Title: Mus musculus Tmt1a3, Thiol methyltransferase 1A3

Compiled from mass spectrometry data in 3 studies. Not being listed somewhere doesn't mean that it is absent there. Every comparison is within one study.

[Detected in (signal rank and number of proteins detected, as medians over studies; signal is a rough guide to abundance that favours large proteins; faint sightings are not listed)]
- full-grown oocytes	rank 800 of 4200 (1 study)
- oocytes and preimplantation embryos	rank 910 of 2600 (1 study)
- mini-oocytes	rank 2700 of 6000 (1 study)
- morula	rank 2200 of 3300 (1 study)
- testis	rank 4800 of 8600 (1 study)

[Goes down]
- 4F mini-oocytes (day 21) vs in vivo fully grown oocytes [oocyte-like cells (mini-oocytes) induced in culture from mouse embryonic stem cells vs fully grown oocytes collected from ovaries of mice]: 8.1x (n=3)
- 8F mini-oocytes (day 21) vs in vivo fully grown oocytes [oocyte-like cells (mini-oocytes) induced in culture from mouse embryonic stem cells vs fully grown oocytes collected from ovaries of mice]: 10x (n=3)